## CRHBP (Corticotropin-releasing factor-binding protein) in Homo sapiens

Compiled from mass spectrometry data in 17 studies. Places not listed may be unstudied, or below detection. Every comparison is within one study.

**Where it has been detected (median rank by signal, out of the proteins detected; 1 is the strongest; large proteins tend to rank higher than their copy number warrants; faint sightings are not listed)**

• blood plasma  no. 470 of 840 (3 studies, 410 to 660)
• aqueous humor  no. 810 of 1500 (2 studies, 670 to 960)
• amniotic fluid  no. 1100 of 1800 (1 study)
• lentoid bodies  no. 3300 of 8700 (1 study)
• white matter  no. 3400 of 6900 (1 study)
• hippocampus  no. 3200 of 4800 (1 study)
• CA1 region of hippocampus  no. 3700 of 5300 (1 study)
• cerebral cortex  no. 3900 of 5600 (1 study)
• exocrine pancreas  no. 4300 of 6700 (1 study)
• kidney  no. 4400 of 6400 (1 study)

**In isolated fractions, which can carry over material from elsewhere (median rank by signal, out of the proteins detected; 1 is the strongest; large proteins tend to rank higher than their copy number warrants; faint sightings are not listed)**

• blood vessel organoids, secretome  no. 130 of 510 (1 study)

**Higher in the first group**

• subarachnoid hemorrhage vs control [cerebrospinal fluid from human patients]: 1.6x (n=4)
• CKD stage 5 vs healthy controls [urine of adult people]: quantified only in CKD stage 5 (n=6)

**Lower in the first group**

• myelomeningocele vs healthy fetuses [amniotic fluid supernatant from human fetal pregnancies]: 1.8x (n=18)
• term vs second trimester gestation [extracellular vesicles isolated from human amniotic fluid]: quantified only in Second trimester (n=6)